ACADM Acyl-CoA dehydrogenase medium chain, Chlorocebus sabaeus [A0A0D9S6Y9]

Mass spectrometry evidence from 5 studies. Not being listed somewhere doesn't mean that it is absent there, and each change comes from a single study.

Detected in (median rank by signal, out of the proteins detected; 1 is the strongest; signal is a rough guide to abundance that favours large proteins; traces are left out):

- COS-7 cells [#310 of 7900 (1 study)]
- Vero E6 cells [#630 of 5100 (2 studies, 400 to 850)]
- Vero E6 cells (Chlorocebus sabaeus with Severe acute respiratory syndrome coronavirus 2) [#680 of 4300 (4 studies, 250 to 1000)]